# PA0604 Probable binding protein component of ABC transporter, Pseudomonas aeruginosa

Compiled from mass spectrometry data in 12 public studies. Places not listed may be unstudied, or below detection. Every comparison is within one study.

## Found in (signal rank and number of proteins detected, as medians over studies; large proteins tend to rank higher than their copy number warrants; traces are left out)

• cultured cells (Pseudomonas aeruginosa with Pseudomonas phage phiKZ)  rank 480 of 3000 (2 studies, 420 to 530)
• cultured cells  rank 550 of 3100 (8 studies, middle half 320 to 850)
• cultured cells (Pseudomonas aeruginosa with Pseudomonas phage WCHPA-P1)  rank 1700 of 3400 (1 study)
• intracellular in epithelial cells (Pseudomonas aeruginosa with Homo sapiens)  rank 2800 of 4200 (1 study)

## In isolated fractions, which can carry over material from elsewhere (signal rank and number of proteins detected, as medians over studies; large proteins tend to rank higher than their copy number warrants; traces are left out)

• cultured cells, culture medium  rank 110 of 590 (1 study)

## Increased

• hydrogen peroxide (2 h) vs untreated 2 h control [Pseudomonas aeruginosa clinical isolate LESB58 grown in cation-adjusted Mueller-Hinton broth]: 2.5× (n=4)

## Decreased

• aztreonam (4 h) vs untreated 4 h control [Pseudomonas aeruginosa clinical isolate LESB58 grown in cation-adjusted Mueller-Hinton broth]: 56× (n=4)
• carbenicillin (4 h) vs untreated 4 h control [Pseudomonas aeruginosa clinical isolate LESB58 grown in cation-adjusted Mueller-Hinton broth]: 2.1× (n=4)
• piperacillin (4 h) vs untreated 4 h control [Pseudomonas aeruginosa clinical isolate LESB58 grown in cation-adjusted Mueller-Hinton broth]: 17× (n=4)
• oxaborole-resistant mutant 5 vs wild type [Pseudomonas aeruginosa cultured in LB medium to early stationary phase]: 2.4× (n=4)
• oxaborole-resistant mutant 7 vs wild type [Pseudomonas aeruginosa cultured in LB medium to early stationary phase]: 2.3× (n=4)
• oxaborole-resistant mutant 10 vs wild type [Pseudomonas aeruginosa cultured in LB medium to early stationary phase]: 1.9× (n=4)
• oxaborole-resistant mutant 11 vs wild type [Pseudomonas aeruginosa cultured in LB medium to early stationary phase]: 2.4× (n=4)